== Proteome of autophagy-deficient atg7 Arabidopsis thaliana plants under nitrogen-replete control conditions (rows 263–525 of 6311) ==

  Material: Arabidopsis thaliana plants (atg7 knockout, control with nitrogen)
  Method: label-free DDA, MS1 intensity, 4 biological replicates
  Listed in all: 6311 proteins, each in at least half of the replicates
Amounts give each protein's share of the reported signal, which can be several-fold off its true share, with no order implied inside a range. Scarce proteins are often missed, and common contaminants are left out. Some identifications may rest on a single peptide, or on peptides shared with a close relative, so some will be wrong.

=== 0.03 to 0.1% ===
Acyl-CoA-binding domain-containing protein 6 (ACBP6) [P57752]; Acetyl-CoA acetyltransferase 2 (ACCT2) [Q8S4Y1]; ATP-citrate synthase alpha chain protein 3 (ACLA-3) [O80526]; ACT domain-containing protein ACR11 (ACR11) [Q9FZ47]; Acetyl-coenzyme A synthetase, chloroplastic/glyoxysomal (ACS) [B9DGD6]; Peroxisomal acyl-coenzyme A oxidase 1 (ACX1) [O65202]; Actin-depolymerizing factor 3 (ADF3) [Q9ZSK4]; Alcohol dehydrogenase class-P (ADH1) [P06525]; Aspartyl protease AED3 (AED3) [O04496]; Serine--glyoxylate aminotransferase (AGT1) [Q56YA5]; ATPase 2, plasma membrane-type (AHA2) [P19456]; Anaerobic nitrite reductase AHB1 (AHB1) [O24520]; Alanine--tRNA ligase (ALATS) [P36428]; Aminoaldehyde dehydrogenase ALDH10A8, chloroplastic (ALDH10A8) [Q9S795]; NADP-dependent glyceraldehyde-3-phosphate dehydrogenase (ALDH11A3) [Q1WIQ6]; Aldehyde dehydrogenase family 2 member B4, mitochondrial (ALDH2B4) [Q9SU63]; Aldehyde dehydrogenase family 2 member C4 (ALDH2C4) [Q56YU0]; Aldehyde dehydrogenase family 7 member B4 (ALDH7B4) [Q9SYG7].
Aspartic proteinase A1 (APA1) [O65390]; Glucose-1-phosphate adenylyltransferase small subunit, chloroplastic (APS1) [P55228]; ATP sulfurylase 2 (APS2) [Q43870]; Adenine phosphoribosyltransferase 1, chloroplastic (APT1) [P31166]; L-ascorbate peroxidase S, chloroplastic/mitochondrial (APXS) [Q42592]; secreted aspartic protease 2 (AT1G03220.1); Probable elongation factor 1-gamma 1 (At1g09640) [O04487]; Ketose-bisphosphate aldolase class-II family protein (At1g18270) [AT1G18270]; Pentatricopeptide repeat-containing protein At1g26460, mitochondrial (At1g26460) [Q9FZD1]; Coatomer subunit beta'-2 (At1g52360) [Q9C827]; Probable aldo-keto reductase 4 (At1g60710) [Q93ZN2]; Coatomer subunit alpha-1 (At1g62020) [Q94A40]; plastid transcriptionally active 17 (At1g80480) [AT1G80480]; Probable N-acetyl-gamma-glutamyl-phosphate reductase, chloroplastic (At2g19940) [Q93Z70]; NAD(P)-linked oxidoreductase superfamily protein (At2g21250) [AT2G21250]; Uncharacterized protein At2g37660, chloroplastic (At2g37660) [O80934]; Lysine--tRNA ligase, cytoplasmic (At3g11710) [Q9ZPI1]; Dihydrolipoyllysine-residue acetyltransferase component 2 of pyruvate dehydrogenase complex, mitochondrial (At3g13930) [Q8RWN9].
Glutathione reductase, cytosolic (At3g24170) [P48641]; Major latex protein, putative (At3g26450) [AT3G26450]; 2-oxoglutarate dehydrogenase, E1 subunit-like protein (At3g55410) [AT3G55410]; Importin beta-like SAD2 homolog (At3g59020) [F4J738]; Proline--tRNA ligase, cytoplasmic (At3g62120) [Q9M1R2]; Isoleucine--tRNA ligase, cytoplasmic (At4g10320) [F4JLM5]; Nascent polypeptide-associated complex subunit alpha-like protein 4 (At4g10480) [Q9SZY1]; Methionine--tRNA ligase, cytoplasmic (At4g13780) [Q9SVN5]; Probable glucan endo-1,3-beta-glucosidase At4g16260 (At4g16260) [Q8VZJ2]; Argininosuccinate synthase, chloroplastic (At4g24830) [Q9SZX3]; Coatomer subunit beta-1 (At4g31480) [Q9SV21]; aquaporin interactor (At4g38220) [AT4G38220]; Uncharacterized protein At5g02240 (At5g02240) [Q94EG6]; Uncharacterized protein At5g04885 (At5g04885) [AT5G04885]; homolog of human UAP56 b (At5g11200) [AT5G11200]; tubulin alpha-3 (AT5G19770.1); EMBRYO DEFECTIVE 2734, (karyopherin enabling the transport of the cytoplasmic HYL1 (AT5G19820.1); MD-2-related lipid-recognition domain-containing protein (At5g23830) [AT5G23830].
Serine--tRNA ligase, cytoplasmic (At5g27470) [Q39230]; GDP-mannose 3,5-epimerase (At5g28840) [Q93VR3]; 2-phosphoglycolate phosphatase 1 (AT5G36700.1); Regulator of bulb biogenesis1 (At5g40450) [AT5G40450]; AT5G56350.1; UDP-D-apiose/UDP-D-xylose synthase 2 (AXS2) [Q9SGE0]; Beta carbonic anhydrase 4 (BCA4) [Q94CE4]; Beta-galactosidase 8 (BGAL8) [Q9SCV4]; Beta-glucosidase 22 (BGLU22) [Q9C8Y9]; Auxin transport protein BIG (BIG) [Q9SRU2]; Protein BTR1 (BTR1) [Q9LZ82]; Acetyl-coenzyme A carboxylase carboxyl transferase subunit alpha, chloroplastic (CAC3) [Q9LD43]; Cinnamyl alcohol dehydrogenase 4 (CAD4) [P48523]; Probable cinnamyl alcohol dehydrogenase 9 (CAD9) [P42734]; Calmodulin-7 (CAM7) [P59220]; Cyclase-associated protein 1 (CAP1) [O65902]; CBS domain-containing protein CBSX3, mitochondrial (CBSX3) [Q9LEV3]; Cytosolic calcium-binding protein 1 (CCaP1) [Q9SXE9].
Caffeoyl-CoA O-methyltransferase 1 (CCOAOMT1) [O49499]; T-complex protein 1 subunit alpha (CCT1) [P28769]; T-complex protein 1 subunit beta (CCT2) [Q940P8]; T-complex protein 1 subunit delta (CCT4) [Q9LV21]; T-complex protein 1 subunit epsilon (CCT5) [O04450]; T-complex protein 1 subunit zeta 1 (CCT6A) [Q9M888]; T-complex protein 1 subunit eta (CCT7) [Q9SF16]; T-complex protein 1 subunit theta (CCT8) [Q94K05]; Fructose-1,6-bisphosphatase 1, chloroplastic (CFBP1) [P25851]; Alkaline/neutral invertase CINV1 (CINV1) [Q9LQF2]; Calnexin homolog 1 (CNX1) [P29402]; Cystine lyase CORI3 (CORI3) [Q9SUR6]; RNA-binding protein CP29B, chloroplastic (CP29B) [Q9ZUU4]; Elongation factor G, chloroplastic (CPEFG) [Q9SI75]; 10 kDa chaperonin, mitochondrial (CPN10) [P34893]; Chaperonin CPN60, mitochondrial (CPN60) [P29197]; Coproporphyrinogen-III oxidase 1, chloroplastic (CPX1) [Q9LR75]; Citrate synthase 4, mitochondrial (CSY4) [P20115].
Probable cytosolic oligopeptidase A (CYOP) [Q949P2]; Trans-cinnamate 4-monooxygenase (CYP73A5) [P92994]; Cysteine proteinase inhibitor 6 (CYS6) [Q8H0X6]; LL-diaminopimelate aminotransferase, chloroplastic (DAP) [Q93ZN9]; Dihydroxy-acid dehydratase, chloroplastic (DHAD) [Q9LIR4]; Protein DJ-1 homolog A (DJ1A) [Q9FPF0]; Alpha-dioxygenase 1 (DOX1) [Q9SGH6]; Plastocyanin major isoform, chloroplastic (DRT112) [P42699]; ERBB-3 BINDING PROTEIN 1 (EBP1) [Q96327]; Eukaryotic translation initiation factor isoform 4G-1 (EIF(ISO)4G1) [Q93ZT6]; Eukaryotic translation initiation factor 5A-2 (ELF5A-2) [Q93VP3]; Dehydrin ERD14 (ERD14) [P42763]; Fructose-bisphosphate aldolase 1, chloroplastic (FBA1) [Q9SJU4]; Peptidyl-prolyl cis-trans isomerase FKBP62 (FKBP62) [Q38931]; Bifunctional protein FolD 2 (FOLD2) [Q9LHH7]; NAD(P)H dehydrogenase (quinone) FQR1 (FQR1) [Q9LSQ5]; Fumarate hydratase 1, mitochondrial (FUM1) [P93033]; Glutamate decarboxylase 1 (GAD1) [Q42521].
Glutamate decarboxylase 2 (GAD2) [Q42472]; Germin-like protein subfamily 3 member 3 (GER3) [P94072]; Gamma-glutamyl peptidase 1 (GGP1) [Q9M0A7]; Glycerol kinase (GLPK) [Q9M8L4]; 14-3-3-like protein GF14 omega (GRF2) [Q01525]; 14-3-3-like protein GF14 psi (GRF3) [P42644]; 14-3-3-like protein G-BOX factor 14 lambda (GRF6) [P48349]; 14-3-3-like protein GF14 nu (GRF7) [Q96300]; 14-3-3-like protein GF14 mu (GRF9) [Q96299]; Glutamate--cysteine ligase, chloroplastic (GSH1) [P46309]; Glutathione synthetase, chloroplastic (GSH2) [P46416]; Glutathione S-transferase L3 (GSTL3) [Q9LZ06]; 2-hydroxyacyl-CoA lyase (HACL) [Q9LF46]; Delta-aminolevulinic acid dehydratase 1, chloroplastic (HEMB1) [Q9SFH9]; Heat shock 70 kDa protein 10, mitochondrial (HSP70-10) [Q9LDZ0]; Heat shock 70 kDa protein 9, mitochondrial (HSP70-9) [Q8GUM2]; Isocitrate dehydrogenase [NAD] catalytic subunit 5, mitochondrial (IDH5) [Q945K7]; Importin subunit alpha-2 (IMPA2) [F4JL11].
Isopentenyl-diphosphate Delta-isomerase II, chloroplastic (IPP2) [Q42553]; 4-hydroxy-3-methylbut-2-en-1-yl diphosphate synthase (ferredoxin), chloroplastic (ISPG) [F4K0E8]; Jacalin-related lectin 22 (JAL22) [O80950]; 3-oxoacyl-[acyl-carrier-protein] synthase I, chloroplastic (KAS1) [P52410]; Importin subunit beta-1 (KPNB1) [Q9FJD4]; Lectin-like protein LEC (LEC) [Q9LJR2]; Chlorophyll a-b binding protein CP26, chloroplastic (LHCB5) [Q9XF89]; Dihydrolipoyl dehydrogenase 2, mitochondrial (LPD2) [Q9M5K2]; Diaminopimelate decarboxylase 2, chloroplastic (LYSA2) [Q94A94]; MD-2-related lipid-recognition protein 3 (ML3) [Q9FF98]; MLP-like protein 328 (MLP328) [Q9ZVF3]; Enoyl-[acyl-carrier-protein] reductase [NADH], chloroplastic (MOD1) [Q9SLA8]; Probable mitochondrial-processing peptidase subunit alpha-1, mitochondrial (MPPalpha1) [Q9ZU25]; Probable mitochondrial-processing peptidase subunit beta, mitochondrial (MPPbeta) [Q42290]; Nucleosome assembly protein 1;2 (NAP1;2) [Q9ZUP3]; Nucleoside diphosphate kinase II, chloroplastic (NDPK2) [O64903]; Phosphoethanolamine N-methyltransferase 2 (NMT2) [Q944H0]; Bifunctional dTDP-4-dehydrorhamnose 3,5-epimerase/dTDP-4-dehydrorhamnose reductase (NRS/ER) [Q9LQ04].
Nuclear transport factor 2B (NTF2B) [Q9C7F5]; Thioredoxin reductase 2 (NTR2) [Q39242]; Nucleolin 1 (NUCL1) [Q9FVQ1]; Co-chaperone protein p23-1 (P23-1) [Q8L7U4]; Proteasome subunit alpha type-5-B (PAE2) [Q42134]; Proteasome subunit alpha type-3 (PAG1) [O23715]; Probable plastid-lipid-associated protein 13, chloroplastic (PAP13) [Q8S9M1]; Serine/threonine-protein phosphatase 5 (PAPP5) [Q84XU2]; Plasma membrane-associated cation-binding protein 1 (PCAP1) [Q96262]; Phosphoenolpyruvate carboxykinase (ATP) 1 (PCK1) [Q9T074]; Pyruvate dehydrogenase E1 component subunit alpha-3, chloroplastic (PDH-E1 ALPHA) [O24457]; Pyruvate dehydrogenase E1 component subunit beta-1, mitochondrial (PDH2) [Q38799]; Protein disulfide isomerase-like 1-2 (PDIL1-2) [Q9SRG3]; Protein disulfide isomerase-like 1-4 (PDIL1-4) [Q9FF55]; Protein disulfide-isomerase like 2-1 (PDIL2-1) [O22263]; Pyridoxal 5'-phosphate synthase subunit PDX1.3 (PDX13) [Q8L940]; Pyrophosphate--fructose 6-phosphate 1-phosphotransferase subunit beta 1 (PFP-BETA1) [Q8W4M5]; Glucose-6-phosphate isomerase 1, chloroplastic (PGI1) [Q8H103].
Glucose-6-phosphate isomerase, cytosolic (PGIC) [P34795]; 6-phosphogluconolactonase 3, chloroplastic (PGL3) [Q84WW2]; Phosphoglucomutase, chloroplastic (PGMP) [Q9SCY0]; Alpha-glucan phosphorylase 1 (PHS1) [Q9LIB2]; Plastidial pyruvate kinase 1, chloroplastic (PKP1) [Q9LIK0]; PLAT domain-containing protein 2 (PLAT2) [Q9SIE7]; Phosphomannomutase (PMM) [O80840]; Gamma-aminobutyrate transaminase POP2, mitochondrial (POP2) [Q94CE5]; Phosphoenolpyruvate carboxylase 1 (PPC1) [Q9MAH0]; Phosphoenolpyruvate carboxylase 2 (PPC2) [Q5GM68]; Profilin-2 (PRF2) [Q42418]; Peroxiredoxin-2B (PRXIIB) [Q9XEX2]; Peroxiredoxin-2F, mitochondrial (PRXIIF) [Q9M7T0]; Phosphoserine aminotransferase 1, chloroplastic (PSAT1) [Q96255]; Insulin-degrading enzyme-like 1, peroxisomal (PXM16) [O22941]; Dihydropyrimidine dehydrogenase (NADP(+)), chloroplastic (PYD1) [Q9LVI9]; Uridine 5'-monophosphate synthase (PYRE-F) [Q42586]; Ras-related protein RABD2b (RABD2B) [Q9FPJ4].
Small ribosomal subunit protein RACK1x (RACK1C) [Q9LV28]; Protein REDUCED CHLOROPLAST COVERAGE 1 (REC1) [F4HS99]; Ferredoxin--NADP reductase, root isozyme 1, chloroplastic (RFNR1) [Q9M0V6]; UDP-arabinopyranose mutase 2 (RGP2) [Q9LFW1]; Large ribosomal subunit protein uL1c (RPL1) [Q9LY66]; Large ribosomal subunit protein uL11c (RPL11) [Q9MAP3]; Large ribosomal subunit protein uL13y (RPL13AB) [Q9LRX8]; Large ribosomal subunit protein eL22z (RPL22B) [Q9M9W1]; Large ribosomal subunit protein eL24z (RPL24A) [Q42347]; Large ribosomal subunit protein uL24z (RPL26A) [P51414]; Large ribosomal subunit protein eL30x (RPL30C) [Q9LSA3]; Large ribosomal subunit protein eL32z (RPL32A) [P49211]; Large ribosomal subunit protein eL34z (RPL34A) [Q42351]; Large ribosomal subunit protein uL29z (RPL35A) [Q9SF53]; Large ribosomal subunit protein eL43y (RPL37AC) [Q8RXU5]; Large ribosomal subunit protein uL3c (RPL3A) [Q9SKX4]; Large ribosomal subunit protein uL5c (RPL5) [O04603]; Large ribosomal subunit protein uL30y (RPL7B) [P60040].
26S proteasome non-ATPase regulatory subunit 2 homolog A (RPN1A) [Q9SIV2]; 26S proteasome non-ATPase regulatory subunit 1 homolog A (RPN2A) [O48844]; 26S proteasome non-ATPase regulatory subunit 3 homolog A (RPN3A) [Q9LNU4]; 26S proteasome non-ATPase regulatory subunit 12 homolog A (RPN5A) [Q9FIB6]; 26S proteasome non-ATPase regulatory subunit 11 homolog (RPN6) [Q9LP45]; 26S proteasome non-ATPase regulatory subunit 6 homolog (RPN7) [Q93Y35]; Large ribosomal subunit protein P1w (RPP1A) [Q8LCW9]; Large ribosomal subunit protein P2y (RPP2B) [Q9SLF7]; Small ribosomal subunit protein bS1c (RPS1) [Q93VC7]; Small ribosomal subunit protein eS10x (RPS10C) [Q9LTF2]; Small ribosomal subunit protein uS17z (RPS11A) [P16181]; Small ribosomal subunit protein uS13c (RPS13) [P42732]; Small ribosomal subunit protein uS11z (RPS14A) [Q9SIH0]; Small ribosomal subunit protein uS19u (RPS15A) [Q08112]; Small ribosomal subunit protein uS9y (RPS16B) [Q9M8X9]; Small ribosomal subunit protein uS10z/uS10x (RPS20A) [P49200]; Small ribosomal subunit protein uS12z (RPS23A) [Q9SF35]; Small ribosomal subunit protein eS24z (RPS24A) [Q9SS17].
Small ribosomal subunit protein eS26x (RPS26C) [Q9LYK9]; Small ribosomal subunit protein eS27y (RPS27B) [Q9M2F1]; Small ribosomal subunit protein uS5z (RPS2A) [Q8L8Y0]; Small ribosomal subunit protein uS3c (rps3) [P56798]; Small ribosomal subunit protein uS7cz/uS7cy (rps7-A) [P61841]; Small ribosomal subunit protein eS7x (RPS7C) [Q8LD03]; 26S proteasome regulatory subunit 7 homolog A (RPT1A) [Q9SSB5]; 26S proteasome regulatory subunit 4 homolog B (RPT2B) [Q9SL67]; 26S proteasome regulatory subunit 6B homolog (RPT3) [Q9SEI4]; 26S proteasome regulatory subunit 10B homolog A (RPT4A) [Q9SEI3]; 26S proteasome regulatory subunit 8 homolog A (RPT6A) [Q9C5U3]; S-adenosylmethionine synthase 1 (SAM1) [P23686]; Selenium-binding protein 1 (SBP1) [O23264]; Selenium-binding protein 2 (SBP2) [Q93WN0]; Sorbitol dehydrogenase (SDH) [Q9FJ95]; Protein transport protein SEC31 homolog B (SEC31B) [Q8L611]; Serine hydroxymethyltransferase 1, mitochondrial (SHM1) [Q9SZJ5]; Cytosolic sulfotransferase 16 (SOT16) [Q9C9D0].
Cytosolic sulfotransferase 18 (SOT18) [Q9C9C9]; Sucrose synthase 1 (SUS1) [P49040]; Asparagine--tRNA ligase, cytoplasmic 1 (SYNC1) [Q9SW96]; Tyrosine aminotransferase (TAT) [Q9LVY1]; Myrosinase 2 (TGG2) [Q9C5C2]; Thiamine thiazole synthase, chloroplastic (THI1) [Q38814]; Threonine--tRNA ligase, mitochondrial 1 (THRRS) [O04630]; Eukaryotic translation initiation factor 3 subunit A (TIF3A1) [Q9LD55]; Eukaryotic translation initiation factor 3 subunit B (TIF3B1) [Q9C5Z1]; Eukaryotic translation initiation factor 3 subunit C (TIF3C1) [O49160]; Eukaryotic translation initiation factor 3 subunit E (TIF3E1) [Q9C5Z3]; Trigger factor-like protein TIG, Chloroplastic (TIG) [Q8S9L5]; Probable alpha,alpha-trehalose-phosphate synthase [UDP-forming] 9 (TPS9) [Q9LRA7]; Threonine synthase 1, chloroplastic (TS1) [Q9S7B5]; Tryptophan synthase beta chain 1, chloroplastic (TSB1) [P14671]; Ribonuclease TUDOR 1 (TSN1) [Q8VZG7]; Tubulin beta-4 chain (TUBB4) [P24636]; Tubulin beta-5 chain (TUBB5) [P29513].
Tubulin beta-7 chain (TUBB7) [P29515]; Valine--tRNA ligase, mitochondrial 1 (TWN2) [P93736]; UDP-glucose 6-dehydrogenase 2 (UGD2) [Q9LIA8]; UDP-glucuronic acid decarboxylase 3 (UXS3) [Q9FIE8]; Mitochondrial outer membrane protein porin 1 (VDAC1) [Q9SRH5]; Mitochondrial outer membrane protein porin 3 (VDAC3) [Q9SMX3]; V-type proton ATPase subunit C (VHA-C) [Q9SDS7]; V-type proton ATPase subunit E1 (VHA-E1) [Q39258]; Alpha-xylosidase 1 (XYL1) [Q9S7Y7]; Xylose isomerase (XYLA) [Q9FKK7]; Receptor protein kinase-like protein ZAR1 (ZAR1) [Q9ZU46].